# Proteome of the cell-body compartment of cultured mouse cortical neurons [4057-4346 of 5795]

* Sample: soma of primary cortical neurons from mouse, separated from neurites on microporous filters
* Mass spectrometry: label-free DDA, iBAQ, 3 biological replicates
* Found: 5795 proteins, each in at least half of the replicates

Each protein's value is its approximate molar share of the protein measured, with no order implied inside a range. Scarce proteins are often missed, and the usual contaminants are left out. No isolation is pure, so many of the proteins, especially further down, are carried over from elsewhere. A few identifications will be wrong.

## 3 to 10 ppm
* Aar2, Protein AAR2 homolog
* Aasdhppt, L-aminoadipate-semialdehyde dehydrogenase-phosphopantetheinyl transferase; annotated in: cytoplasm and cytosol
* Abcg4, ATP-binding cassette subfamily G member 4; annotated in: cell membrane and cytoplasmic vesicle membrane
* Abhd13, Protein ABHD13; annotated in: membrane
* Abi2, Abl interactor 2; annotated in: cell projection and lamellipodium
* Acads, Short-chain specific acyl-CoA dehydrogenase, mitochondrial; annotated in: mitochondrion
* Acan, Aggrecan core protein; annotated in: secreted and extracellular space
* Acap3, Arf-GAP with coiled-coil, ANK repeat and PH domain-containing protein
* Acp6, Lysophosphatidic acid phosphatase type 6; annotated in: mitochondrion
* Actn1, F-actin cross-linking protein
* Acvr1b, Activin receptor type-1B; annotated in: cell membrane
* Acvr2a, Activin receptor type-2A; annotated in: cell membrane
* Adam10, Disintegrin and metalloproteinase domain-containing protein 10; annotated in: cell membrane and Golgi
* Adcy2, Adenylate cyclase type 2; annotated in: membrane and cell membrane
* Adcy3, Adenylate cyclase type 3; annotated in: cell membrane and cell projection
* Ago1, Protein argonaute-1; annotated in: cytoplasm and p-body
* Akap10, A-kinase anchor protein 10, mitochondrial; annotated in: mitochondrion and membrane
* Amacr, Alpha-methylacyl-CoA racemase; annotated in: peroxisome and mitochondrion
* Angel2, Protein angel homolog 2
* Aplp1, Amyloid beta precursor like protein 1; annotated in: cell membrane and cytoplasm
* Aplp2, Amyloid beta precursor like protein 2
* Arfrp1, ADP-ribosylation factor-related protein 1; annotated in: Golgi
* Arrb2, Beta-arrestin-2; annotated in: cytoplasm and nucleus
* Ascc2, Activating signal cointegrator 1 complex subunit 2; annotated in: nucleus
* Atg13, Autophagy-related protein 13; annotated in: cytoplasm and cytosol
* Atg16l1, Autophagy-related protein 16-1; annotated in: cytoplasm and preautophagosomal structure membrane
* Atl3, Atlastin-3; annotated in: endoplasmic reticulum
* Atp11b, Phospholipid-transporting ATPase IF; annotated in: recycling endosome membrane and early endosome
* Atp8a2, Phospholipid-transporting ATPase IB; annotated in: membrane and Golgi
* Atpaf1, ATP synthase mitochondrial F1 complex assembly factor 1; annotated in: mitochondrion
* Bcas3, BCAS3 microtubule associated cell migration factor; annotated in: nucleus and cytoplasm
* Bccip, BRCA2 and CDKN1A-interacting protein; annotated in: nucleus and cytoplasm
* Begain, Brain-enriched guanylate kinase-associated protein; annotated in: cytoplasm and membrane
* Bltp3b, Bridge-like lipid transfer protein family member 3B; annotated in: cytoplasm and cytosol
* Ca10, Carbonic anhydrase-related protein 10
* Capn1, Calpain-1 catalytic subunit; annotated in: cytoplasm and cell membrane
* Cars2, Probable cysteine--tRNA ligase, mitochondrial; annotated in: mitochondrion
* Cbarp, Voltage-dependent calcium channel beta subunit-associated regulatory protein; annotated in: cytoplasmic vesicle and secretory vesicle
* Cbr4, 3-oxoacyl-[acyl-carrier-protein] reductase; annotated in: mitochondrion
* Ccdc50, Coiled-coil domain-containing protein 50; annotated in: cytoplasm
* Ccdc51, Mitochondrial potassium channel; annotated in: mitochondrion
* Ccdc92, Coiled-coil domain-containing protein 92; annotated in: cytoplasm and cytoskeleton
* Ccnyl1, Cyclin-Y-like protein 1; annotated in: cell membrane
* Cct6b, T-complex protein 1 subunit zeta-2; annotated in: cytoplasm
* Cdh10, Cadherin-10; annotated in: cell membrane
* Cdh6, Cadherin-6; annotated in: cell membrane
* Celsr2, Cadherin EGF LAG seven-pass G-type receptor 2; annotated in: cell membrane
* Champ1, Chromosome alignment-maintaining phosphoprotein 1; annotated in: nucleus and chromosome
* Chmp2b, Charged multivesicular body protein 2b; annotated in: cytoplasm and cytosol
* Clcn7, H(+)/Cl(-) exchange transporter 7; annotated in: lysosome
* Clic1, Chloride intracellular channel protein 1; annotated in: nucleus and cytoplasm
* Cog2, Conserved oligomeric Golgi complex subunit 2; annotated in: Golgi
* Cog8, Conserved oligomeric Golgi complex subunit 8; annotated in: Golgi
* Cpne5, Copine-5; annotated in: perikaryon and cell projection
* Cpsf3, Cleavage and polyadenylation specificity factor subunit 3; annotated in: nucleus
* Cpsf4, Cleavage and polyadenylation specificity factor subunit 4; annotated in: nucleus
* Cr1l, Complement component receptor 1-like protein; annotated in: membrane
* Creg2, Protein CREG2; annotated in: secreted
* Cstf2t, Cleavage stimulation factor subunit 2 tau variant; annotated in: nucleus
* Ctnna1, Catenin alpha-1; annotated in: cytoplasm and cytoskeleton
* Cttnbp2nl, CTTNBP2 N-terminal-like protein; annotated in: cell projection and lamellipodium
* Cwc27, Spliceosome-associated protein CWC27 homolog; annotated in: nucleus
* Cyp4x1, Cytochrome P450 4X1; annotated in: endoplasmic reticulum and microsome membrane
* Dcp1a, mRNA-decapping enzyme 1A; annotated in: cytoplasm and p-body
* Ddx50, ATP-dependent RNA helicase DDX50; annotated in: nucleus and nucleolus
* Degs1, Sphingolipid delta(4)-desaturase DES1; annotated in: mitochondrion and endoplasmic reticulum
* Dgkb, Diacylglycerol kinase beta; annotated in: postsynaptic cell membrane and cell membrane
* Dhrs4, Dehydrogenase/reductase SDR family member 4; annotated in: peroxisome
* Dhrs7, Dehydrogenase/reductase SDR family member 7; annotated in: endoplasmic reticulum
* Dhx29, ATP-dependent RNA helicase DHX29; annotated in: cytoplasm
* Dip2a, Disco-interacting protein 2 homolog A; annotated in: cell membrane and mitochondrion
* Dnajc27, DnaJ homolog subfamily C member 27; annotated in: nucleus
* Dnm1l, Dynamin-1-like protein; annotated in: cytoplasm and cytosol
* Dok4, Docking protein 4
* Dok5, Docking protein 5
* Dop1b, Protein DOP1B; annotated in: early endosome membrane and Golgi
* Ears2, Nondiscriminating glutamyl-tRNA synthetase EARS2, mitochondrial; annotated in: mitochondrion
* Echdc1, Ethylmalonyl-CoA decarboxylase; annotated in: cytoplasm and cytosol
* Eci1, Enoyl-CoA delta isomerase 1, mitochondrial; annotated in: mitochondrion
* Eefsec, Selenocysteine-specific elongation factor; annotated in: cytoplasm and nucleus
* Elapor1, Endosome/lysosome-associated apoptosis and autophagy regulator 1; annotated in: cell membrane and late endosome membrane
* Elmod2, ELMO domain-containing protein 2
* Elp5, Elongator complex protein 5; annotated in: nucleus and cytoplasm
* Elp6, Elongator complex protein 6; annotated in: cytoplasm and nucleus
* Endog, Endonuclease G, mitochondrial; annotated in: mitochondrion
* Epha5, Ephrin type-A receptor 5; annotated in: cell membrane and cell projection
* Fam120b, Constitutive coactivator of peroxisome proliferator-activated receptor gamma; annotated in: nucleus
* Fam185a, Protein FAM185A
* Fam3a, Protein FAM3A; annotated in: secreted
* Fam50a, Protein FAM50A; annotated in: nucleus
* Fbxl15, F-box/LRR-repeat protein 15; annotated in: cytoplasm
* Fchsd2, F-BAR and double SH3 domains protein 2; annotated in: cytoplasm and cell junction
* Fermt2, Fermitin family homolog 2; annotated in: cytoplasm and cell cortex
* Fibp, Acidic fibroblast growth factor intracellular-binding protein; annotated in: nucleus and endomembrane system
* Fip1l1, Pre-mRNA 3'-end-processing factor FIP1; annotated in: nucleus
* Flrt2, Leucine-rich repeat transmembrane protein FLRT2; annotated in: cell membrane and endoplasmic reticulum
* Fmn2, Formin-2; annotated in: cytoplasm and cytoskeleton
* Foxg1, Forkhead box protein G1; annotated in: nucleus
* Frmd5, FERM domain-containing protein 5; annotated in: cell junction and adherens junction
* Fut11, GDP-fucose protein O-fucosyltransferase 4; annotated in: endoplasmic reticulum
* Fut9, 4-galactosyl-N-acetylglucosaminide 3-alpha-L-fucosyltransferase 9; annotated in: Golgi
* Fxn, Frataxin, mitochondrial; annotated in: mitochondrion and cytoplasm
* Gabrb2, Gamma-aminobutyric acid receptor subunit beta-2; annotated in: postsynaptic cell membrane and cell membrane
* Galnt13, Polypeptide N-acetylgalactosaminyltransferase 13; annotated in: Golgi
* Galnt17, Polypeptide N-acetylgalactosaminyltransferase 17; annotated in: Golgi
* Garem1, GRB2-associated and regulator of MAPK protein
* Gbe1, 1,4-alpha-glucan-branching enzyme
* Gdap2, Ganglioside-induced differentiation-associated protein 2
* Gfm2, Ribosome-releasing factor 2, mitochondrial; annotated in: mitochondrion
* Gfra2, GDNF family receptor alpha-2; annotated in: cell membrane
* Gid4, Glucose-induced degradation protein 4 homolog
* Golga5, Golgin subfamily A member 5; annotated in: Golgi
* Gtf2a2, Transcription initiation factor IIA subunit 2; annotated in: nucleus
* Gtf2e1, General transcription factor IIE subunit 1; annotated in: nucleus
* Hap1, Huntingtin-associated protein 1; annotated in: cytoplasm and presynapse
* Hdhd5, Haloacid dehalogenase-like hydrolase domain-containing 5
* Heatr5b, HEAT repeat-containing protein 5B; annotated in: cytoplasm and perinuclear region
* Hemk2, Methyltransferase HEMK2; annotated in: nucleus
* Herc4, Probable E3 ubiquitin-protein ligase HERC4; annotated in: cytoplasm and cytosol
* Hmgcr, 3-hydroxy-3-methylglutaryl-coenzyme A reductase; annotated in: endoplasmic reticulum and peroxisome
* Hypk, Huntingtin-interacting protein K; annotated in: nucleus and cytoplasm
* Ilvbl, 2-hydroxyacyl-CoA lyase 2; annotated in: endoplasmic reticulum
* Iqgap2, Ras GTPase-activating-like protein IQGAP2
* Isyna1, Inositol-3-phosphate synthase 1; annotated in: cytoplasm
* Jpt2, Jupiter microtubule associated homolog 2; annotated in: cytoplasm and nucleus
* Kdm4b, Lysine-specific demethylase 4B; annotated in: nucleus
* Kpna2, Importin subunit alpha-1; annotated in: cytoplasm and nucleus
* Kyat1, Kynurenine--oxoglutarate transaminase 1; annotated in: cytoplasm and cytosol
* Las1l, Ribosomal biogenesis protein LAS1L; annotated in: nucleus and nucleolus
* Lbr, Delta(14)-sterol reductase LBR; annotated in: nucleus and cytoplasm
* Ldb2, LIM domain-binding protein 2; annotated in: nucleus
* Lemd2, LEM domain-containing protein 2; annotated in: nucleus and cytoplasm
* Lias, Lipoyl synthase, mitochondrial; annotated in: mitochondrion
* Limd2, LIM domain-containing protein 2; annotated in: cytoplasm and nucleus
* Lrfn1, Leucine-rich repeat and fibronectin type III domain-containing protein 1; annotated in: membrane and synapse
* Lrrc20, Leucine-rich repeat-containing protein 20
* Man1a2, Mannosyl-oligosaccharide 1,2-alpha-mannosidase IB; annotated in: Golgi
* Mapk7, Mitogen-activated protein kinase 7; annotated in: cytoplasm and nucleus
* Mau2, MAU2 chromatid cohesion factor homolog; annotated in: nucleus and nucleoplasm
* Mcf2l, Guanine nucleotide exchange factor DBS; annotated in: cytoplasm and cell membrane
* Mcoln1, Mucolipin-1; annotated in: late endosome membrane and lysosome
* Mdga2, MAM domain-containing glycosylphosphatidylinositol anchor protein 2; annotated in: cell membrane
* Med16, Mediator of RNA polymerase II transcription subunit 16; annotated in: nucleus
* Med20, Mediator of RNA polymerase II transcription subunit 20; annotated in: nucleus
* Med22, Mediator of RNA polymerase II transcription subunit 22; annotated in: nucleus
* Med27, Mediator of RNA polymerase II transcription subunit 27; annotated in: nucleus
* Mettl26, Methyltransferase-like 26
* Miga1, Mitoguardin 1; annotated in: mitochondrion
* Mindy1, Ubiquitin carboxyl-terminal hydrolase MINDY-1
* Mkrn2, E3 ubiquitin-protein ligase makorin-2; annotated in: cytoplasm and nucleus
* Mpv17, Mitochondrial inner membrane protein Mpv17; annotated in: mitochondrion
* Mrpl51, Large ribosomal subunit protein mL51; annotated in: mitochondrion
* Msi1, RNA-binding protein Musashi homolog 1; annotated in: cytoplasm and nucleus
* Msn, Moesin; annotated in: cell membrane and cytoplasm
* Mta2, Metastasis-associated protein MTA2; annotated in: nucleus
* Mtrex, Exosome RNA helicase MTR4; annotated in: nucleus and nucleoplasm
* Myadm, Myeloid-associated differentiation marker; annotated in: membrane
* Myo16, Unconventional myosin-XVI; annotated in: cytoplasm
* Nacc1, Nucleus accumbens-associated protein 1; annotated in: nucleus and cytoplasm
* Nav3, Neuron navigator 3; annotated in: nucleus
* Ncstn, Nicastrin; annotated in: membrane and cytoplasmic vesicle membrane
* Ndfip1, NEDD4 family-interacting protein 1; annotated in: endosome membrane and Golgi
* Nelfa, Negative elongation factor A; annotated in: nucleus
* Nicn1, Nicolin-1; annotated in: nucleus
* Nol3, Nucleolar protein 3; annotated in: cytoplasm and mitochondrion
* Nop16, Nucleolar protein 16; annotated in: nucleus and nucleolus
* Nova1, RNA-binding protein Nova-1; annotated in: nucleus
* Nrp1, Neuropilin-1; annotated in: mitochondrion and cell membrane
* Ntng2, Netrin-G2; annotated in: cell membrane
* Nub1, NEDD8 ultimate buster 1; annotated in: nucleus
* Nup133, Nuclear pore complex protein Nup133; annotated in: nucleus and nuclear pore complex
* Nup98, Nuclear pore complex protein Nup98-Nup96; annotated in: nucleus and nuclear pore complex
* Ophn1, Oligophrenin-1; annotated in: postsynapse and presynapse
* Osbpl11, Oxysterol-binding protein-related protein 11; annotated in: late endosome membrane and Golgi
* Ostf1, Osteoclast-stimulating factor 1; annotated in: cytoplasm
* Otud4, OTU domain-containing protein 4; annotated in: cytoplasm and nucleus
* P4ha1, Prolyl 4-hydroxylase subunit alpha-1; annotated in: endoplasmic reticulum
* Parl, Presenilin-associated rhomboid-like protein, mitochondrial; annotated in: mitochondrion and nucleus
* Pcbd2, Pterin-4-alpha-carbinolamine dehydratase 2
* Pcdh7, Protocadherin 7
* Pcyt1a, Choline-phosphate cytidylyltransferase A; annotated in: cytoplasm and cytosol
* Pdcd4, Programmed cell death protein 4; annotated in: nucleus and cytoplasm
* Pepd, Xaa-Pro dipeptidase
* Pgm2, Phosphopentomutase; annotated in: cytoplasm and cytosol
* Phf10, PHD finger protein 10; annotated in: nucleus
* Pisd, Phosphatidylserine decarboxylase proenzyme, mitochondrial; annotated in: mitochondrion and cytoplasm
* Pja2, E3 ubiquitin-protein ligase Praja-2; annotated in: cytoplasm and cell membrane
* Pkp4, Plakophilin-4; annotated in: cell junction and desmosome
* Plat, Tissue-type plasminogen activator; annotated in: secreted and extracellular space
* Plcd1, 1-phosphatidylinositol 4,5-bisphosphate phosphodiesterase delta-1
* Plcl1, Inactive phospholipase C-like protein 1; annotated in: cytoplasm
* Plxna3, Plexin-A3; annotated in: cell membrane
* Plxnd1, Plexin-D1; annotated in: cell membrane and cell projection
* Pnma8b, PNMA family member 8B
* Pogz, Pogo transposable element with ZNF domain; annotated in: nucleus and chromosome
* Polr1c, DNA-directed RNA polymerases I and III subunit RPAC1; annotated in: nucleus and cytoplasm
* Ppp1r3d, Protein phosphatase 1 regulatory subunit
* Ppp4r4, Serine/threonine-protein phosphatase 4 regulatory subunit 4; annotated in: cytoplasm
* Ppt2, Lysosomal thioesterase PPT2; annotated in: lysosome
* Prmt3, Protein arginine N-methyltransferase 3; annotated in: cytoplasm and cytosol
* Prrc2a, Protein PRRC2A; annotated in: cytoplasm and nucleus
* Psme4, Proteasome activator complex subunit 4; annotated in: cytoplasm and cytosol
* Ptprj, Receptor-type tyrosine-protein phosphatase eta; annotated in: cell membrane and cell projection
* Ptpro, Receptor-type tyrosine-protein phosphatase O; annotated in: membrane
* Q9D7E4, UPF0449 protein C19orf25 homolog
* Qrich1, Transcriptional regulator QRICH1; annotated in: nucleus and cytoplasm
* R3hdm2, R3H domain-containing protein 2; annotated in: nucleus
* Ranbp10, Ran-binding protein 10; annotated in: cytoplasm and nucleus
* Raver1, Ribonucleoprotein PTB-binding 1; annotated in: nucleus and cytoplasm
* Rbm15, RNA-binding protein 15; annotated in: nucleus and nucleoplasm
* Rbm15b, Putative RNA-binding protein 15B; annotated in: nucleus and nucleoplasm
* Rbm6, RNA binding motif protein 6
* Reps1, RalBP1-associated Eps domain-containing protein 1; annotated in: membrane and clathrin-coated pit
* Reps2, RalBP1-associated Eps domain-containing protein 2; annotated in: cytoplasm
* Rfx3, Transcription factor RFX3; annotated in: nucleus
* Rims3, Regulating synaptic membrane exocytosis protein 3; annotated in: synapse
* Rint1, RAD50-interacting protein 1; annotated in: cytoplasm and endoplasmic reticulum
* Riox1, Ribosomal oxygenase 1; annotated in: nucleus and nucleolus
* Rpa1, Replication protein A 70 kDa DNA-binding subunit; annotated in: nucleus and pml body
* Rtn4r, Reticulon-4 receptor; annotated in: cell membrane and membrane raft
* Saal1, Protein SAAL1; annotated in: nucleus
* Satb1, DNA-binding protein SATB1; annotated in: nucleus and pml body
* Scyl1, N-terminal kinase-like protein; annotated in: cytoplasm and cytoskeleton
* Sema4g, Semaphorin-4G; annotated in: cell membrane
* Sfr1, Swi5-dependent recombination DNA repair protein 1 homolog; annotated in: nucleus
* Shisa4, Protein shisa-4; annotated in: membrane
* Shisa9, Protein shisa-9; annotated in: cell projection and dendritic spine membrane
* Slain2, SLAIN motif-containing protein 2; annotated in: cytoplasm and cytoskeleton
* Slc12a9, Solute carrier family 12 member 9; annotated in: cell membrane and lysosome
* Slc17a6, Vesicular glutamate transporter 2; annotated in: cytoplasmic vesicle and secretory vesicle
* Slc37a4, Solute carrier family 37 (Glucose-6-phosphate transporter), member 4
* Slc6a8, Sodium- and chloride-dependent creatine transporter 1; annotated in: cell membrane and apical cell membrane
* Slco3a1, Solute carrier organic anion transporter family member 3A1; annotated in: basolateral cell membrane and apical cell membrane
* Slit1, Slit homolog 1 protein; annotated in: secreted
* Smchd1, Structural maintenance of chromosomes flexible hinge domain-containing protein 1; annotated in: chromosome
* Smg9, Nonsense-mediated mRNA decay factor SMG9
* Spata13, Spermatogenesis-associated protein 13; annotated in: cytoplasm and cell projection
* Sppl3, Signal peptide peptidase-like 3; annotated in: endoplasmic reticulum and Golgi
* Spryd3, SPRY domain containing 3
* Srek1, Splicing regulatory glutamine/lysine-rich protein 1; annotated in: nucleus
* Srsf12, Serine and arginine-rich splicing factor 12
* Stam2, Signal transducing adapter molecule 2; annotated in: cytoplasm and early endosome membrane
* Stn1, CST complex subunit STN1; annotated in: nucleus and chromosome
* Supt7l, STAGA complex 65 subunit gamma; annotated in: nucleus
* Svbp, Small vasohibin-binding protein; annotated in: cytoplasm and secreted
* Swi5, DNA repair protein SWI5 homolog; annotated in: nucleus
* Syt2, Synaptotagmin-2; annotated in: cytoplasmic vesicle and secretory vesicle
* Tbc1d10a, TBC1 domain family member 10A; annotated in: cell projection and microvillus
* Tbcel, Tubulin-specific chaperone cofactor E-like protein; annotated in: cytoplasm and cytoskeleton
* Tfe3, Transcription factor E3; annotated in: cytoplasm and cytosol
* Tfip11, Tuftelin-interacting protein 11; annotated in: cytoplasm and nucleus
* Thoc1, THO complex subunit 1; annotated in: nucleus and nucleoplasm
* Thsd7a, Thrombospondin type-1 domain-containing protein 7A; annotated in: cell membrane and cell projection
* Tjp1, Tight junction protein 1; annotated in: cell membrane and cell junction
* Tlcd4, TLC domain-containing protein 4; annotated in: membrane
* Tmcc1, Transmembrane and coiled-coil domains protein 1; annotated in: endoplasmic reticulum
* Tmcc2, Transmembrane and coiled-coil domains protein 2; annotated in: endoplasmic reticulum
* Tmed3, Transmembrane emp24 domain-containing protein 3; annotated in: endoplasmic reticulum and Golgi
* Tmem120a, Transmembrane protein 120A; annotated in: cell membrane and nucleus
* Tmem167b, Protein kish-B; annotated in: Golgi
* Tmem186, Transmembrane protein 186; annotated in: mitochondrion
* Tmem198, Transmembrane protein 198; annotated in: membrane and cell membrane
* Tmem201, Transmembrane protein 201; annotated in: nucleus
* Tmod1, Tropomodulin-1; annotated in: cytoplasm and cytoskeleton
* Trip12, E3 ubiquitin-protein ligase TRIP12; annotated in: nucleus and nucleoplasm
* Trmt61a, tRNA (adenine(58)-N(1))-methyltransferase catalytic subunit TRMT61A; annotated in: nucleus
* Trpv2, Transient receptor potential cation channel subfamily V member 2; annotated in: cell membrane and cytoplasm
* Tsen15, tRNA-splicing endonuclease subunit Sen15; annotated in: nucleus and nucleolus
* Ttll1, Polyglutamylase complex subunit TTLL1; annotated in: cytoplasm and cytoskeleton
* Tusc2, Tumor suppressor candidate 2
* Ubac1, Ubiquitin-associated domain-containing protein 1; annotated in: cytoplasm
* Ube2q1, Ubiquitin-conjugating enzyme E2 Q1; annotated in: nucleus and cell projection
* Unc119, Protein unc-119 homolog A; annotated in: cytoplasm and cytoskeleton
* Usp30, Ubiquitin carboxyl-terminal hydrolase 30; annotated in: mitochondrion
* Vars2, Valine--tRNA ligase, mitochondrial; annotated in: mitochondrion
* Vash1, Tubulinyl-Tyr carboxypeptidase 1; annotated in: cytoplasm and secreted
* Vcl, Vinculin; annotated in: cell membrane and cell junction
* Wdr20, WD repeat-containing protein 20
* Wdr45, WD repeat domain phosphoinositide-interacting protein 4; annotated in: preautophagosomal structure and cytoplasm
* Wdr59, GATOR2 complex protein WDR59; annotated in: lysosome
* Wtap, Pre-mRNA-splicing regulator WTAP; annotated in: nucleus and nucleoplasm
* Xrn1, 5'-3' exoribonuclease 1; annotated in: cytoplasm
* Ydjc, Carbohydrate deacetylase
* Yif1a, Protein YIF1A; annotated in: endoplasmic reticulum and Golgi
* Zc3h4, Zinc finger CCCH domain-containing protein 4; annotated in: chromosome
* Zc3h6, Zinc finger CCCH domain-containing protein 6
* Zdhhc2, Palmitoyltransferase ZDHHC2; annotated in: postsynaptic density and postsynaptic recycling endosome membrane
* Zfr2, Zinc finger RNA binding protein 2
* Zfyve1, Zinc finger FYVE domain-containing protein 1; annotated in: Golgi and endoplasmic reticulum
* Zpr1, Zinc finger protein ZPR1; annotated in: nucleus and cytoplasm